**Bordetella pertussis BP0499, Tir chaperone protein (CesT) [Q7VSD4]**

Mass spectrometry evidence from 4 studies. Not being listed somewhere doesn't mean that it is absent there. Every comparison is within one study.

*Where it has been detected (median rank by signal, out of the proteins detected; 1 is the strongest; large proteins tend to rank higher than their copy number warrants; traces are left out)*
- cultured cells  #240 of 1500 (4 studies, 170 to 670)

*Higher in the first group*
- Bordetella pertussis Tohama I cultured in Steiner-Scholte medium; iron-depleted vs iron-replete medium, wild type: 2.3x (n=4)
- Bordetella pertussis Tohama I cultured in Steiner-Scholte medium; iron-depleted vs iron-replete medium, hfq mutant: 2.9x (n=4)

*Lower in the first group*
- Bordetella pertussis Tohama I bacterial cells grown in Stainer-Scholte medium; JN1 rplN 5'-UTR mutant vs wild type: 11x (n=3)